**Macaca mulatta UQCRC2 – Ubiquinol-cytochrome c reductase core protein II [F6QWF3]**

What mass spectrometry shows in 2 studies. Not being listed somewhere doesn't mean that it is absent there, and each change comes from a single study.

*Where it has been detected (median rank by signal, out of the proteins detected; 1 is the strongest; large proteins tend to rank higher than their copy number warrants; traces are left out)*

  heart; rank 87 of 3300 (1 study)
  primary visual cortex; rank 63 of 1200 (1 study)
  frontal pole; rank 180 of 6000 (1 study)
  hypothalamus; rank 210 of 6100 (1 study)
  kidney; rank 210 of 5900 (1 study)
  supramarginal gyrus; rank 210 of 6200 (1 study)
  adrenal gland; rank 260 of 7100 (1 study)
  hippocampus; rank 240 of 5800 (1 study)
  dorsolateral prefrontal cortex; rank 100 of 1100 (1 study)
  entorhinal cortex; rank 110 of 1300 (1 study)
  skeletal muscle; rank 160 of 2000 (1 study)
  superior temporal gyrus; rank 280 of 6000 (1 study)
  stomach; rank 310 of 6600 (1 study)
  thymus; rank 320 of 6800 (1 study)
  liver; rank 330 of 4900 (1 study)
  duodenum; rank 390 of 5900 (1 study)
  cecum; rank 410 of 6500 (1 study)
  pituitary gland; rank 460 of 7200 (1 study)
  pancreas; rank 420 of 5300 (1 study)
  ileocecum; rank 440 of 5300 (1 study)
  facial skin; rank 450 of 3400 (1 study)
  ovary; rank 550 of 4400 (1 study)
  thyroid gland; rank 610 of 5000 (1 study)
  lung; rank 720 of 6200 (1 study)
  femoral artery; rank 550 of 3500 (1 study)
  spleen; rank 770 of 6400 (1 study)
  carotid artery; rank 640 of 4500 (1 study)
  fallopian tube; rank 830 of 6400 (1 study)
  femoral vein; rank 610 of 3300 (1 study)
  uterus; rank 790 of 4800 (1 study)
  skin of back; rank 850 of 5300 (1 study)
  aortic arch; rank 950 of 4800 (1 study)